# Terminal nucleotidyltransferase 4B (PAPD5), Gallus gallus [A0A1D5PH78]

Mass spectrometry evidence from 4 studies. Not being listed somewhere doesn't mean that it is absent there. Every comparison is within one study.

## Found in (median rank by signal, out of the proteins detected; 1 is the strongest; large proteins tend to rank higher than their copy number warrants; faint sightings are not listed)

• midbrain — #2800 of 5800 (1 study)
• DT40 cells — #3000 of 5100 (2 studies, 2400 to 3500)
• bursa of Fabricius (Gallus gallus with Reticuloendotheliosis virus) — #3300 of 5600 (1 study)

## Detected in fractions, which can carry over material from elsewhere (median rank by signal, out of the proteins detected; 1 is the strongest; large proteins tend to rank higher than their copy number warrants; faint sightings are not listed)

• DT40 cells, chromatin — #970 of 4200 (1 study)